# Metabolite changes in human colorectal cancer cells supplemented with aspartate

Colo205 and LIM1215 colorectal cancer cells were grown for 24 hours with 10 mM aspartate added to the medium, or with the DMSO vehicle. Aspartate is a building block for proteins, purines and pyrimidines. It was supplied here to test whether it can stand in for the aspartate that respiring mitochondria normally help to make. Polar metabolites were measured by targeted HILIC LC-MS in negative ion mode.

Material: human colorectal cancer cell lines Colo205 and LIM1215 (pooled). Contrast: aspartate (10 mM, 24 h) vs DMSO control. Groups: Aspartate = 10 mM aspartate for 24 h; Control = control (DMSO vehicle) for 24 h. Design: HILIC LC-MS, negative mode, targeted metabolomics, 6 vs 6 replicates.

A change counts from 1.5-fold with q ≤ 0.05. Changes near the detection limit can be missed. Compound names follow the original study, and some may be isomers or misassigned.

Of 127 compounds compared, 2 were higher and none lower in “Aspartate” than in “Control”.

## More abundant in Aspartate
- Aspartic acid  5.7-fold, 6/6 agree, q=0.005
- beta-Alanine  3.8-fold, 6/6 agree, q=0.005

Intracellular aspartic acid rises, showing that the cells take up the supplement. Beta-alanine also increases, in line with its production from aspartate.